Drosophila melanogaster 3'(2'),5'-bisphosphate nucleotidase 1 (Dmel\CG7789)

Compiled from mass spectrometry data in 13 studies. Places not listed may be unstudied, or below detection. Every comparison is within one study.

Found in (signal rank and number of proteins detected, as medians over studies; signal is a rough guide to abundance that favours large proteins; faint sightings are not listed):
  S2R+ cells — rank 690 of 4200 (1 study)
  S2 cells (Drosophila melanogaster with Cricket paralysis virus) — rank 640 of 1400 (1 study)
  S2 cells — rank 660 of 1400 (1 study)
  head — rank 1300 of 5300 (3 studies, 710 to 1300)
  prepupa — rank 1500 of 6900 (1 study)
  larva — rank 1400 of 5100 (2 studies, 1000 to 1800)
  embryo — rank 850 of 1600 (1 study)
  testis — rank 2300 of 5700 (1 study)
  midgut — rank 1500 of 2400 (1 study)

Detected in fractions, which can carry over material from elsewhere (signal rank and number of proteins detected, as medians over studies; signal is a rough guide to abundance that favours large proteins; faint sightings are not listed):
  L2-4 cells, cytoplasm — rank 730 of 3300 (1 study)

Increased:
  P. entomophila infection (16 h) vs uninfected, in dissected guts of adult female Drosophila melanogaster: 1.8-fold (n=5)

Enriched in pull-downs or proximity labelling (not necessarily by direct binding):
  cytosolic V5-TurboID vs lacZ without TurboID, in NeutrAvidin pull-downs of biotinylated proteins from fat body of non-ablated Drosophila melanogaster larvae, sampled at the 0 h time point: quantified only in cytosolic V5-TurboID (n=3)